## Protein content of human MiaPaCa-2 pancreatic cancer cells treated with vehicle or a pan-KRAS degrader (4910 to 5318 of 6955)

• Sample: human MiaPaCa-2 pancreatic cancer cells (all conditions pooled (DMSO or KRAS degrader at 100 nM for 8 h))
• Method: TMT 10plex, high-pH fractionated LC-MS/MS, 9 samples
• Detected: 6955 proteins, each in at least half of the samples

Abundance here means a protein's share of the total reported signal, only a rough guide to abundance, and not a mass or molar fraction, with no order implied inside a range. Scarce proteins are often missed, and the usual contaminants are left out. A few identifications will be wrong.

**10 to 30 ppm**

| Symbol | Protein id | Protein |
| --- | --- | --- |
| AASDH | Q4L235 | Beta-alanine-activating enzyme |
| ACBD6 | Q9BR61 | Acyl-CoA-binding domain-containing protein 6 |
| ACD | Q96AP0 | Adrenocortical dysplasia protein homolog |
| ACP2 | P11117 | Lysosomal acid phosphatase |
| ACTR6 | Q9GZN1 | Actin-related protein 6 |
| AGPAT2 | O15120 | 1-acyl-sn-glycerol-3-phosphate acyltransferase beta |
| ALG12 | Q9BV10 | Dol-P-Man:Man(7)GlcNAc(2)-PP-Dol alpha-1,6-mannosyltransferase |
| ALG13 | Q9NP73 | UDP-N-acetylglucosamine transferase subunit ALG13 |
| ALKBH6 | Q3KRA9 | Probable RNA/DNA demethylase ALKBH6 |
| AMZ2 | Q86W34 | Archaemetzincin-2 |
| ANAPC16 | Q96DE5 | Anaphase-promoting complex subunit 16 |
| ANGEL2 | Q5VTE6 | Protein angel homolog 2 |
| ANKRD46 | Q86W74 | Ankyrin repeat domain-containing protein 46 |
| ANKRD54 | Q6NXT1 | Ankyrin repeat domain-containing protein 54 |
| ANTXR1 | Q9H6X2 | Anthrax toxin receptor 1 |
| AP4B1 | Q9Y6B7 | AP-4 complex subunit beta-1 |
| APC | P25054 | Adenomatous polyposis coli protein |
| ARFRP1 | Q13795 | ADP-ribosylation factor-related protein 1 |
| ARL14EP | Q8N8R7 | ARL14 effector protein |
| ARL2BP | Q9Y2Y0 | ADP-ribosylation factor-like protein 2-binding protein |
| ARRB2 | P32121 | Beta-arrestin-2 |
| ASH1L | Q9NR48 | Histone-lysine N-methyltransferase ASH1L |
| ASRGL1 | Q7L266 | Isoaspartyl peptidase/L-asparaginase |
| ATAD5 | Q96QE3 | ATPase family AAA domain-containing protein 5 |
| ATP6V1F | Q16864 | V-type proton ATPase subunit F |
| ATRIP | Q8WXE1 | ATR-interacting protein |
| ATXN1L | P0C7T5 | Ataxin-1-like |
| ATXN7L3B | Q96GX2 | Ataxin-7-like protein 3B |
| B3GAT3 | O94766 | Galactosylgalactosylxylosylprotein 3-beta-glucuronosyltransferase 3 |
| B4GALT7 | Q9UBV7 | Beta-1,4-galactosyltransferase 7 |
| BAK1 | Q16611 | Bcl-2 homologous antagonist/killer |
| BAZ2B | Q9UIF8 | Bromodomain adjacent to zinc finger domain protein 2B |
| BICD1 | Q96G01 | Protein bicaudal D homolog 1 |
| BIN3 | Q9NQY0 | Bridging integrator 3 |
| BIRC2 | Q13490 | Baculoviral IAP repeat-containing protein 2 |
| BIRC5 | O15392 | Baculoviral IAP repeat-containing protein 5 |
| BLOC1S2 | Q6QNY1 | Biogenesis of lysosome-related organelles complex 1 subunit 2 |
| BLOC1S5 | Q8TDH9 | Biogenesis of lysosome-related organelles complex 1 subunit 5 |
| BMP2K | Q9NSY1 | BMP-2-inducible protein kinase |
| BRCA2 | P51587 | Breast cancer type 2 susceptibility protein |
| BRCC3 | P46736 | Lys-63-specific deubiquitinase BRCC36 |
| BUD13 | Q9BRD0 | BUD13 homolog |
| C11orf54 | Q9H0W9 | Ester hydrolase C11orf54 |
| C11orf68 | Q9H3H3 | UPF0696 protein C11orf68 |
| C12orf57 | Q99622 | Protein C10 |
| C1D | Q13901 | Nuclear nucleic acid-binding protein C1D |
| C1orf50 | Q9BV19 | Uncharacterized protein C1orf50 |
| C2CD2 | Q9Y426 | C2 domain-containing protein 2 |
| CAAP1 | Q9H8G2 | Caspase activity and apoptosis inhibitor 1 |
| CADM4 | Q8NFZ8 | Cell adhesion molecule 4 |
| CAMK1D | Q8IU85 | Calcium/calmodulin-dependent protein kinase type 1D |
| CAPRIN2 | Q6IMN6 | Caprin-2 |
| CARD16 | Q5EG05 | Caspase recruitment domain-containing protein 16 |
| CARD19 | Q96LW7 | Caspase recruitment domain-containing protein 19 |
| CCDC77 | Q9BR77 | Coiled-coil domain-containing protein 77 |
| CCDC9B | Q6ZUT6 | Coiled-coil domain-containing protein 9B |
| CCN1 | O00622 | CCN family member 1 |
| CCNY | Q8ND76 | Cyclin-Y |
| CCPG1 | Q9ULG6 | Cell cycle progression protein 1 |
| CD82 | P27701 | CD82 antigen |
| CDCA3 | Q99618 | Cell division cycle-associated protein 3 |
| CDCA7L | Q96GN5 | Cell division cycle-associated 7-like protein |
| CENPP | Q6IPU0 | Centromere protein P |
| CENPQ | Q7L2Z9 | Centromere protein Q |
| CENPS | Q8N2Z9 | Centromere protein S |
| CEP20 | Q96NB1 | Centrosomal protein 20 |
| CHCHD4 | Q8N4Q1 | Mitochondrial intermembrane space import and assembly protein 40 |
| CHMP6 | Q96FZ7 | Charged multivesicular body protein 6 |
| CHURC1 | Q8WUH1 | Protein Churchill |
| CKAP2L | Q8IYA6 | Cytoskeleton-associated protein 2-like |
| CLEC2B | Q92478 | C-type lectin domain family 2 member B |
| CLK3 | P49761 | Dual specificity protein kinase CLK3 |
| CNOT8 | Q9UFF9 | CCR4-NOT transcription complex subunit 8 |
| CNTLN | Q9NXG0 | Centlein |
| CNTRL | Q7Z7A1 | Centriolin |
| COA3 | Q9Y2R0 | Cytochrome c oxidase assembly factor 3 homolog, mitochondrial |
| COL4A2 | P08572 | Collagen alpha-2(IV) chain |
| COMMD6 | Q7Z4G1 | COMM domain-containing protein 6 |
| CORO2A | Q92828 | Coronin-2A |
| COX7B | P24311 | Cytochrome c oxidase subunit 7B, mitochondrial |
| CREBBP | Q92793 | CREB-binding protein |
| CRISPLD2 | Q9H0B8 | Cysteine-rich secretory protein LCCL domain-containing 2 |
| CRLF1 | O75462 | Cytokine receptor-like factor 1 |
| CROT | Q9UKG9 | Peroxisomal carnitine O-octanoyltransferase |
| CRTC1 | Q6UUV9 | CREB-regulated transcription coactivator 1 |
| CSNK1G3/CSNK1G2 | Q9Y6M4 | Casein kinase I isoform gamma-3 |
| CTIF | O43310 | CBP80/20-dependent translation initiation factor |
| CTU2 | Q2VPK5 | Cytoplasmic tRNA 2-thiolation protein 2 |
| CYB5R4 | Q7L1T6 | Cytochrome b5 reductase 4 |
| CYBA | P13498 | Cytochrome b-245 light chain |
| CYLD | Q9NQC7 | Ubiquitin carboxyl-terminal hydrolase CYLD |
| DCAF11 | Q8TEB1 | DDB1- and CUL4-associated factor 11 |
| DCAKD | Q8WVC6 | Dephospho-CoA kinase domain-containing protein |
| DEGS1 | O15121 | Sphingolipid delta(4)-desaturase DES1 |
| DERL2 | Q9GZP9 | Derlin-2 |
| DGKZ | Q13574 | Diacylglycerol kinase zeta |
| DHX34 | Q14147 | Probable ATP-dependent RNA helicase DHX34 |
| DMAC2 | Q9NW81 | Distal membrane-arm assembly complex protein 2 |
| DNA2 | P51530 | DNA replication ATP-dependent helicase/nuclease DNA2 |
| DNAJC1 | Q96KC8 | DnaJ homolog subfamily C member 1 |
| DUSP12 | Q9UNI6 | Dual specificity protein phosphatase 12 |
| DVL1/DVL1P1 | O14640 | Segment polarity protein dishevelled homolog DVL-1 |
| DYNC2I1 | Q8WVS4 | Cytoplasmic dynein 2 intermediate chain 1 |
| E2F4 | Q16254 | Transcription factor E2F4 |
| EBP | Q15125 | 3-beta-hydroxysteroid-Delta(8),Delta(7)-isomerase |
| EEF1AKMT4/EEF1AKMT4-ECE2 | P0DPD7 | EEF1A lysine methyltransferase 4 |
| EI24 | O14681 | Etoposide-induced protein 2.4 homolog |
| EIF2AK1 | Q9BQI3 | Eukaryotic translation initiation factor 2-alpha kinase 1 |
| ELL | P55199 | RNA polymerase II elongation factor ELL |
| ELMOD2 | Q8IZ81 | ELMO domain-containing protein 2 |
| ELP4 | Q96EB1 | Elongator complex protein 4 |
| ENTPD5 | O75356 | Nucleoside diphosphate phosphatase ENTPD5 |
| ERG28 | Q9UKR5 | Ergosterol biosynthetic protein 28 homolog |
| ETV6 | P41212 | Transcription factor ETV6 |
| EXT2 | Q93063 | Exostosin-2 |
| F8A1 | P23610 | 40-kDa huntingtin-associated protein |
| FAAP100 | Q0VG06 | Fanconi anemia core complex-associated protein 100 |
| FAM168A | Q92567 | Protein FAM168A |
| FAM20B | O75063 | Glycosaminoglycan xylosylkinase |
| FAM76B | Q5HYJ3 | Protein FAM76B |
| FANCG | O15287 | Fanconi anemia group G protein |
| FARS2 | O95363 | Phenylalanine--tRNA ligase, mitochondrial |
| FAT1 | Q14517 | Protocadherin Fat 1 |
| FBXL12 | Q9NXK8 | F-box/LRR-repeat protein 12 |
| FBXO42 | Q6P3S6 | F-box only protein 42 |
| FBXO44 | Q9H4M3 | F-box only protein 44 |
| FBXO5 | Q9UKT4 | F-box only protein 5 |
| FBXO9 | Q9UK97 | F-box only protein 9 |
| FCF1 | Q9Y324 | rRNA-processing protein FCF1 homolog |
| FGF2 | P09038 | Fibroblast growth factor 2 |
| FIG4 | Q92562 | Polyphosphoinositide phosphatase |
| FKBP14 | Q9NWM8 | Peptidyl-prolyl cis-trans isomerase FKBP14 |
| FUT11 | Q495W5 | GDP-fucose protein O-fucosyltransferase 4 |
| GABPB1 | Q06547 | GA-binding protein subunit beta-1 |
| GALNT11 | Q8NCW6 | Polypeptide N-acetylgalactosaminyltransferase 11 |
| GATC | O43716 | Glutamyl-tRNA(Gln) amidotransferase subunit C, mitochondrial |
| GLB1L2 | Q8IW92 | Beta-galactosidase-1-like protein 2 |
| GOLPH3L | Q9H4A5 | Golgi phosphoprotein 3-like |
| GPBP1 | Q86WP2 | Vasculin |
| GRAMD1A | Q96CP6 | Protein Aster-A |
| GRK6 | P43250 | G protein-coupled receptor kinase 6 |
| GTF2A2 | P52657 | Transcription initiation factor IIA subunit 2 |
| GTF2H3 | Q13889 | General transcription factor IIH subunit 3 |
| GTF3C6 | Q969F1 | General transcription factor 3C polypeptide 6 |
| HASPIN | Q8TF76 | Serine/threonine-protein kinase haspin |
| HDAC8 | Q9BY41 | Histone deacetylase 8 |
| HIGD2A | Q9BW72 | HIG1 domain family member 2A, mitochondrial |
| HINT3 | Q9NQE9 | Adenosine 5'-monophosphoramidase HINT3 |
| HMOX1 | P09601 | Heme oxygenase 1 |
| HOXB9 | P17482 | Homeobox protein Hox-B9 |
| HPS6 | Q86YV9 | BLOC-2 complex member HPS6 |
| HUS1 | O60921 | Checkpoint protein HUS1 |
| IBTK | Q9P2D0 | Inhibitor of Bruton tyrosine kinase |
| IFT25 | Q9Y547 | Intraflagellar transport protein 25 homolog |
| IFT57 | Q9NWB7 | Intraflagellar transport protein 57 homolog |
| IFT88 | Q13099 | Intraflagellar transport protein 88 homolog |
| IGF1R | P08069 | Insulin-like growth factor 1 receptor |
| IL27RA | Q6UWB1 | Interleukin-27 receptor subunit alpha |
| IL6ST | P40189 | Interleukin-6 receptor subunit beta |
| INPP5A | Q14642 | Inositol polyphosphate-5-phosphatase A |
| ISCU | Q9H1K1 | Iron-sulfur cluster assembly enzyme ISCU |
| ITGB5 | P18084 | Integrin beta-5 |
| JAM3 | Q9BX67 | Junctional adhesion molecule C |
| KAT2A | Q92830 | Histone acetyltransferase KAT2A |
| KAT8 | Q9H7Z6 | Histone acetyltransferase KAT8 |
| KATNB1 | Q9BVA0 | Katanin p80 WD40 repeat-containing subunit B1 |
| KBTBD2 | Q8IY47 | Kelch repeat and BTB domain-containing protein 2 |
| KCTD5 | Q9NXV2 | BTB/POZ domain-containing protein KCTD5 |
| KDM4A | O75164 | Lysine-specific demethylase 4A |
| KEAP1 | Q14145 | Kelch-like ECH-associated protein 1 |
| KIF18B | Q86Y91 | Kinesin-like protein KIF18B |
| KLHL26 | Q53HC5 | Kelch-like protein 26 |
| KLHL7 | Q8IXQ5 | Kelch-like protein 7 |
| KMT2D | O14686 | Histone-lysine N-methyltransferase 2D |
| KYAT1 | Q16773 | Kynurenine--oxoglutarate transaminase 1 |
| LAMA5 | O15230 | Laminin subunit alpha-5 |
| LARP6 | Q9BRS8 | La-related protein 6 |
| LENG1 | Q96BZ8 | Leukocyte receptor cluster member 1 |
| LENG9 | Q96B70 | Leukocyte receptor cluster member 9 |
| LETMD1 | Q6P1Q0 | LETM1 domain-containing protein 1 |
| LRRC8C | Q8TDW0 | Volume-regulated anion channel subunit LRRC8C |
| LZTS2 | Q9BRK4 | Leucine zipper putative tumor suppressor 2 |
| MAD2L2 | Q9UI95 | Mitotic spindle assembly checkpoint protein MAD2B |
| MAN2C1 | Q9NTJ4 | Alpha-mannosidase 2C1 |
| MASTL | Q96GX5 | Serine/threonine-protein kinase greatwall |
| MBNL2 | Q5VZF2 | Muscleblind-like protein 2 |
| MCM8 | Q9UJA3 | DNA helicase MCM8 |
| MED22 | Q15528 | Mediator of RNA polymerase II transcription subunit 22 |
| MED26 | O95402 | Mediator of RNA polymerase II transcription subunit 26 |
| MED29 | Q9NX70 | Mediator of RNA polymerase II transcription subunit 29 |
| METTL26 | Q96S19 | Methyltransferase-like 26 |
| MEX3C | Q5U5Q3 | RNA-binding E3 ubiquitin-protein ligase MEX3C |
| MGAT1 | P26572 | Alpha-1,3-mannosyl-glycoprotein 2-beta-N-acetylglucosaminyltransferase |
| MGAT4B | Q9UQ53 | Alpha-1,3-mannosyl-glycoprotein 4-beta-N-acetylglucosaminyltransferase B |
| MGAT5 | Q09328 | Alpha-1,6-mannosylglycoprotein 6-beta-N-acetylglucosaminyltransferase A |
| MIER1 | Q8N108 | Mesoderm induction early response protein 1 |
| MIER3 | Q7Z3K6 | Mesoderm induction early response protein 3 |
| MINDY3 | Q9H8M7 | Ubiquitin carboxyl-terminal hydrolase MINDY-3 |
| MIOS | Q9NXC5 | GATOR2 complex protein MIOS |
| MLLT10 | P55197 | Protein AF-10 |
| MLST8 | Q9BVC4 | Target of rapamycin complex subunit LST8 |
| MMGT1 | Q8N4V1 | ER membrane protein complex subunit 5 |
| MND1 | Q9BWT6 | Meiotic nuclear division protein 1 homolog |
| MNX1 | P50219 | Motor neuron and pancreas homeobox protein 1 |
| MPC1 | Q9Y5U8 | Mitochondrial pyruvate carrier 1 |
| MRFAP1 | Q9Y605 | MORF4 family-associated protein 1 |
| MRPL14 | Q6P1L8 | Large ribosomal subunit protein uL14m |
| MRPL35 | Q9NZE8 | Large ribosomal subunit protein bL35m |
| MRPL52 | Q86TS9 | Large ribosomal subunit protein mL52 |
| MRTFA | Q969V6 | Myocardin-related transcription factor A |
| MSMO1 | Q15800 | Methylsterol monooxygenase 1 |
| MT-ATP6 | P00846 | ATP synthase F(0) complex subunit a |
| MT1A | P04731 | Metallothionein-1A |
| MT1L | Q93083 | Metallothionein-1L |
| MTG1 | Q9BT17 | Mitochondrial ribosome-associated GTPase 1 |
| MYH14 | Q7Z406 | Myosin-14 |
| NAA38 | Q9BRA0 | N-alpha-acetyltransferase 38, NatC auxiliary subunit |
| NACC2 | Q96BF6 | Nucleus accumbens-associated protein 2 |
| NADSYN1 | Q6IA69 | Glutamine-dependent NAD(+) synthetase |
| NAT14 | Q8WUY8 | Probable N-acetyltransferase 14 |
| NAV1 | Q8NEY1 | Neuron navigator 1 |
| NBEAL1 | Q6ZS30 | Neurobeachin-like protein 1 |
| NCK2 | O43639 | Cytoplasmic protein NCK2 |
| NDRG1 | Q92597 | Protein NDRG1 |
| NDRG2 | Q9UN36 | Protein NDRG2 |
| NDUFAF3 | Q9BU61 | NADH dehydrogenase [ubiquinone] 1 alpha subcomplex assembly factor 3 |
| NEK3 | P51956 | Serine/threonine-protein kinase Nek3 |
| NEU1 | Q99519 | Sialidase-1 |
| NFRKB | Q6P4R8 | Nuclear factor related to kappa-B-binding protein |
| NGEF | Q8N5V2 | Ephexin-1 |
| NIBAN1 | Q9BZQ8 | Protein Niban 1 |
| NKAP | Q8N5F7 | NF-kappa-B-activating protein |
| NME3 | Q13232 | Nucleoside diphosphate kinase 3 |
| NR2F6 | P10588 | Nuclear receptor subfamily 2 group F member 6 |
| NT5C | Q8TCD5 | 5'(3')-deoxyribonucleotidase, cytosolic type |
| NUFIP1 | Q9UHK0 | FMR1-interacting protein NUFIP1 |
| OPA3 | Q9H6K4 | Optic atrophy 3 protein |
| OSBPL2 | Q9H1P3 | Oxysterol-binding protein-related protein 2 |
| OTUD6B | Q8N6M0 | Deubiquitinase OTUD6B |
| PALS1 | Q8N3R9 | Protein PALS1 |
| PANK1 | Q8TE04 | Pantothenate kinase 1 |
| PARD6B | Q9BYG5 | Partitioning defective 6 homolog beta |
| PASK | Q96RG2 | PAS domain-containing serine/threonine-protein kinase |
| PAXIP1 | Q6ZW49 | PAX-interacting protein 1 |
| PCTP | Q9UKL6 | Phosphatidylcholine transfer protein |
| PDF | Q9HBH1 | Peptide deformylase, mitochondrial |
| PEF1 | Q9UBV8 | Peflin |
| PEX13 | Q92968 | Peroxisomal membrane protein PEX13 |
| PHF19 | Q5T6S3 | PHD finger protein 19 |
| PHLDB1 | Q86UU1 | Pleckstrin homology-like domain family B member 1 |
| PHRF1 | Q9P1Y6 | PHD and RING finger domain-containing protein 1 |
| PLCG2 | P16885 | 1-phosphatidylinositol 4,5-bisphosphate phosphodiesterase gamma-2 |
| PLEKHO2 | Q8TD55 | Pleckstrin homology domain-containing family O member 2 |
| PMS1 | P54277 | PMS1 protein homolog 1 |
| PNKD | Q8N490 | Probable thioesterase PNKD |
| PNMA2 | Q9UL42 | Paraneoplastic antigen Ma2 |
| POLE4 | Q9NR33 | DNA polymerase epsilon subunit 4 |
| POLR2K | P53803 | DNA-directed RNA polymerases I, II, and III subunit RPABC4 |
| POLR2L | P62875 | DNA-directed RNA polymerases I, II, and III subunit RPABC5 |
| POLR3E | Q9NVU0 | DNA-directed RNA polymerase III subunit RPC5 |
| POLR3F | Q9H1D9 | DNA-directed RNA polymerase III subunit RPC6 |
| POU2F1/POU2F3 | P14859 | POU domain, class 2, transcription factor 1 |
| PPIC | P45877 | Peptidyl-prolyl cis-trans isomerase C |
| PPL | O60437 | Periplakin |
| PRELID1 | Q9Y255 | PRELI domain-containing protein 1, mitochondrial |
| PRMT9 | Q6P2P2 | Protein arginine N-methyltransferase 9 |
| PSMB10 | P40306 | Proteasome subunit beta type-10 |
| PSMG4 | Q5JS54 | Proteasome assembly chaperone 4 |
| PTCD2 | Q8WV60 | Pentatricopeptide repeat-containing protein 2, mitochondrial |
| RAB24 | Q969Q5 | Ras-related protein Rab-24 |
| RAB4A | P20338 | Ras-related protein Rab-4A |
| RAD51C | O43502 | DNA repair protein RAD51 homolog 3 |
| RAD54B | Q9Y620 | DNA repair and recombination protein RAD54B |
| RAD54L2 | Q9Y4B4 | Helicase ARIP4 |
| RAI14 | Q9P0K7 | Ankycorbin |
| RALGAPA2 | Q2PPJ7 | Ral GTPase-activating protein subunit alpha-2 |
| RAP1A | P62834 | Ras-related protein Rap-1A |
| RAPGEF1 | Q13905 | Rap guanine nucleotide exchange factor 1 |
| RBMS2 | Q15434 | RNA-binding motif, single-stranded-interacting protein 2 |
| RBMXL1 | Q96E39 | RNA binding motif protein, X-linked-like-1 |
| RECQL5 | O94762 | ATP-dependent DNA helicase Q5 |
| REEP4 | Q9H6H4 | Receptor expression-enhancing protein 4 |
| REXO1 | Q8N1G1 | RNA exonuclease 1 homolog |
| RGS3 | P49796 | Regulator of G-protein signaling 3 |
| RICTOR | Q6R327 | Rapamycin-insensitive companion of mTOR |
| RING1 | Q06587 | E3 ubiquitin-protein ligase RING1 |
| RMI1 | Q9H9A7 | RecQ-mediated genome instability protein 1 |
| RMND5B | Q96G75 | E3 ubiquitin-protein transferase RMND5B |
| RNF216 | Q9NWF9 | E3 ubiquitin-protein ligase RNF216 |
| ROMO1 | P60602 | Reactive oxygen species modulator 1 |
| RPL26L1 | Q9UNX3 | Ribosomal protein uL24-like |
| RPS6KC1 | Q96S38 | Ribosomal protein S6 kinase delta-1 |
| RRAGA/RRAGB | Q7L523 | Ras-related GTP-binding protein A |
| RUBCN | Q92622 | Run domain Beclin-1-interacting and cysteine-rich domain-containing protein |
| RXRB | P28702 | Retinoic acid receptor RXR-beta |
| SAC3D1 | A6NKF1 | SAC3 domain-containing protein 1 |
| SAT2 | Q96F10 | Thialysine N-epsilon-acetyltransferase |
| SCAMP2 | O15127 | Secretory carrier-associated membrane protein 2 |
| SDHC | Q99643 | Succinate dehydrogenase cytochrome b560 subunit, mitochondrial |
| SDR39U1 | Q9NRG7 | Epimerase family protein SDR39U1 |
| SELENOO | Q9BVL4 | Protein adenylyltransferase SelO, mitochondrial |
| SENP6 | Q9GZR1 | Sentrin-specific protease 6 |
| SERPINE1 | P05121 | Plasminogen activator inhibitor 1 |
| SESN2 | P58004 | Sestrin-2 |
| SETD7 | Q8WTS6 | Histone-lysine N-methyltransferase SETD7 |
| SFT2D2 | O95562 | Vesicle transport protein SFT2B |
| SFXN4 | Q6P4A7 | Sideroflexin-4 |
| SFXN5 | Q8TD22 | Sideroflexin-5 |
| SGO2 | Q562F6 | Shugoshin 2 |
| SIGMAR1 | Q99720 | Sigma non-opioid intracellular receptor 1 |
| SIPA1 | Q96FS4 | Signal-induced proliferation-associated protein 1 |
| SIRPB1/SIRPA | Q5TFQ8 | Signal-regulatory protein beta-1 isoform 3 |
| SLC25A17 | O43808 | Peroxisomal membrane protein PMP34 |
| SLC25A33 | Q9BSK2 | Solute carrier family 25 member 33 |
| SLC25A46 | Q96AG3 | Mitochondrial outer membrane protein SLC25A46 |
| SLC30A7 | Q8NEW0 | Zinc transporter 7 |
| SLCO4A1 | Q96BD0 | Solute carrier organic anion transporter family member 4A1 |
| SMG5 | Q9UPR3 | Nonsense-mediated mRNA decay factor SMG5 |
| SMURF2 | Q9HAU4 | E3 ubiquitin-protein ligase SMURF2 |
| SMYD4 | Q8IYR2 | Protein-lysine N-methyltransferase SMYD4 |
| SNAP47 | Q5SQN1 | Synaptosomal-associated protein 47 |
| SNUPN | O95149 | Snurportin-1 |
| SOWAHC | Q53LP3 | Ankyrin repeat domain-containing protein SOWAHC |
| SPNS1 | Q9H2V7 | Protein spinster homolog 1 |
| STX10 | O60499 | Syntaxin-10 |
| STX17 | P56962 | Syntaxin-17 |
| STX6 | O43752 | Syntaxin-6 |
| SUDS3 | Q9H7L9 | Sin3 histone deacetylase corepressor complex component SDS3 |
| TAF3 | Q5VWG9 | Transcription initiation factor TFIID subunit 3 |
| TBCK | Q8TEA7 | TBC domain-containing protein kinase-like protein |
| TBPL1 | P62380 | TATA box-binding protein-like 1 |
| TCEAL3/TCEAL6/TCEAL5 | Q969E4 | Transcription elongation factor A protein-like 3 |
| TCF7 | P36402 | Transcription factor 7 |
| TCTN3 | Q6NUS6 | Tectonic-3 |
| TECPR2 | O15040 | Tectonin beta-propeller repeat-containing protein 2 |
| TEFM | Q96QE5 | Transcription elongation factor, mitochondrial |
| TFPI | P10646 | Tissue factor pathway inhibitor |
| TGFB1I1 | O43294 | Transforming growth factor beta-1-induced transcript 1 protein |
| TGFBR3 | Q03167 | Transforming growth factor beta receptor type 3 |
| TGIF2/TGIF1 | Q9GZN2 | Homeobox protein TGIF2 |
| TIMM8A | O60220 | Mitochondrial import inner membrane translocase subunit Tim8 A |
| TIMM8B | Q9Y5J9 | Mitochondrial import inner membrane translocase subunit Tim8 B |
| TLN2 | Q9Y4G6 | Talin-2 |
| TM9SF1 | O15321 | Transmembrane 9 superfamily member 1 |
| TMEM11 | P17152 | Transmembrane protein 11, mitochondrial |
| TMEM131 | Q92545 | Transmembrane protein 131 |
| TMEM165 | Q9HC07 | Putative divalent cation/proton antiporter TMEM165 |
| TMEM181 | Q9P2C4 | Transmembrane protein 181 |
| TMEM192 | Q8IY95 | Transmembrane protein 192 |
| TMEM259 | Q4ZIN3 | Membralin |
| TMEM263 | Q8WUH6 | Transmembrane protein 263 |
| TMEM68 | Q96MH6 | DGAT1/2-independent enzyme synthesizing storage lipids |
| TNRC18 | O15417 | Trinucleotide repeat-containing gene 18 protein |
| TNRC6A | Q8NDV7 | Trinucleotide repeat-containing gene 6A protein |
| TOM1L1 | O75674 | TOM1-like protein 1 |
| TONSL | Q96HA7 | Tonsoku-like protein |
| TPRKB | Q9Y3C4 | EKC/KEOPS complex subunit TPRKB |
| TRABD | Q9H4I3 | TraB domain-containing protein |
| TRAPPC6A | O75865 | Trafficking protein particle complex subunit 6A |
| TRAPPC6B | Q86SZ2 | Trafficking protein particle complex subunit 6B |
| TRIM32 | Q13049 | E3 ubiquitin-protein ligase TRIM32 |
| TRMT13 | Q9NUP7 | tRNA:m(4)X modification enzyme TRM13 homolog |
| TRMT61A | Q96FX7 | tRNA (adenine(58)-N(1))-methyltransferase catalytic subunit TRMT61A |
| TRUB2 | O95900 | Pseudouridylate synthase TRUB2, mitochondrial |
| TSEN54 | Q7Z6J9 | tRNA-splicing endonuclease subunit Sen54 |
| TSSC4 | Q9Y5U2 | U5 small nuclear ribonucleoprotein TSSC4 |
| TTC12 | Q9H892 | Tetratricopeptide repeat protein 12 |
| TTL | Q8NG68 | Tubulin--tyrosine ligase |
| TTPAL | Q9BTX7 | Alpha-tocopherol transfer protein-like |
| TUBGCP5 | Q96RT8 | Gamma-tubulin complex component 5 |
| TUT1 | Q9H6E5 | Speckle targeted PIP5K1A-regulated poly(A) polymerase |
| TWSG1 | Q9GZX9 | Twisted gastrulation protein homolog 1 |
| TXN2 | Q99757 | Thioredoxin, mitochondrial |
| TYW5 | A2RUC4 | tRNA wybutosine-synthesizing protein 5 |
| UBE2J2 | Q8N2K1 | Ubiquitin-conjugating enzyme E2 J2 |
| UBE3B | Q7Z3V4 | Ubiquitin-protein ligase E3B |
| UBN2 | Q6ZU65 | Ubinuclein-2 |
| UFC1 | Q9Y3C8 | Ubiquitin-fold modifier-conjugating enzyme 1 |
| ULBP2/RAET1G/RAET1L | Q9BZM5 | UL16-binding protein 2 |
| USP3 | Q9Y6I4 | Ubiquitin carboxyl-terminal hydrolase 3 |
| UTP23 | Q9BRU9 | rRNA-processing protein UTP23 homolog |
| UXS1 | Q8NBZ7 | UDP-glucuronic acid decarboxylase 1 |
| VEZF1 | Q14119 | Vascular endothelial zinc finger 1 |
| VHL | P40337 | von Hippel-Lindau disease tumor suppressor |
| VMP1 | Q96GC9 | Vacuole membrane protein 1 |
| WDR54 | Q9H977 | WD repeat-containing protein 54 |
| WDR6 | Q9NNW5 | tRNA (34-2'-O)-methyltransferase regulator WDR6 |
| WDTC1 | Q8N5D0 | WD and tetratricopeptide repeats protein 1 |
| XPA | P23025 | DNA repair protein complementing XP-A cells |
| YIPF3 | Q9GZM5 | Protein YIPF3 |
| YIPF5 | Q969M3 | Protein YIPF5 |
| ZBTB33 | Q86T24 | Transcriptional regulator Kaiso |
| ZCCHC9 | Q8N567 | Zinc finger CCHC domain-containing protein 9 |
| ZDHHC5 | Q9C0B5 | Palmitoyltransferase ZDHHC5 |
| ZEB1 | P37275 | Zinc finger E-box-binding homeobox 1 |
| ZFAND5 | O76080 | AN1-type zinc finger protein 5 |
| ZFP36L1 | Q07352 | mRNA decay activator protein ZFP36L1 |
| ZFYVE1 | Q9HBF4 | Zinc finger FYVE domain-containing protein 1 |
| ZFYVE21 | Q9BQ24 | Zinc finger FYVE domain-containing protein 21 |
| ZGPAT | Q8N5A5 | Zinc finger CCCH-type with G patch domain-containing protein |
| ZNF131 | P52739 | Zinc finger protein 131 |
| ZNF384/ZNF362 | Q8TF68 | Zinc finger protein 384 |
| ZNF428 | Q96B54 | Zinc finger protein 428 |
| ZNF574 | Q6ZN55 | Zinc finger protein 574 |
| ZNF579 | Q8NAF0 | Zinc finger protein 579 |
| ZNF592 | Q92610 | Zinc finger protein 592 |
| ZNF768 | Q9H5H4 | Zinc finger protein 768 |
| ZNF787 | Q6DD87 | Zinc finger protein 787 |
| ZNHIT2 | Q9UHR6 | Zinc finger HIT domain-containing protein 2 |